# Dynactin subunit 6 (dctn6) in Danio rerio

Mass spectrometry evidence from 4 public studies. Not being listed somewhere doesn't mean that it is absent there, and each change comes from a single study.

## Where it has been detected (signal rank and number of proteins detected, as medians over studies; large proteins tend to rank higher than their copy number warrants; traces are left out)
• larval trunk	#3400 of 5700 (1 study)
• embryo	#4100 of 7700 (1 study)
• larva	#3600 of 6000 (1 study)
• PAC2 cells	#4300 of 6400 (1 study)